**Glycine max LOC100788486 AAA+ ATPase domain-containing protein**

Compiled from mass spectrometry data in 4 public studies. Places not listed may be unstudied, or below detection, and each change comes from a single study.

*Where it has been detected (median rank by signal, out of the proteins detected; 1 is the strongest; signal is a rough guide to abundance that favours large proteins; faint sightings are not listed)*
* root; #300 of 5500 (1 study)
* radicle; #280 of 3100 (1 study)
* miso (microbial community with Glycine max); #330 of 1200 (1 study)
* tofu; #460 of 1300 (1 study)
* tempeh (microbial community with Glycine max); #550 of 1100 (1 study)
* leaf; #590 of 850 (1 study)